Steroid hormones measured in normal human skin biopsies

Skin biopsies taken from people without psoriasis were analysed with a targeted mass spectrometry panel covering a small set of steroid hormones and their precursors. Skin can make and convert steroids locally, including the glucocorticoid cortisol and its inactive form cortisone, as well as progestins and androgens. The study compared such normal skin with skin of differing psoriasis status.

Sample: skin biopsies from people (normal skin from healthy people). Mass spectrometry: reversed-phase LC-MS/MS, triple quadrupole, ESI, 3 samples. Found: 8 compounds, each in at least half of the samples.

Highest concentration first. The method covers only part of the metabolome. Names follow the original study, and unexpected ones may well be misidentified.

| Molecule | Found in |
| --- | --- |
| 17-Hydroxyprogesterone | 3/3 |
| Cortisol | 3/3 |
| Progesterone | 3/3 |
| Androstenedione | 3/3 |
| Cortisone | 3/3 |
| 11-Deoxycorticosterone | 3/3 |
| Testosterone | 3/3 |
| 11-Deoxycortisol | 2/3 |

17-Hydroxyprogesterone and cortisol lead the eight steroids measured, with 11-deoxycorticosterone, testosterone and 11-deoxycortisol at the low end. Biopsies contain blood vessels, so part of the signal, cortisol in particular, may come from circulating hormone rather than local synthesis.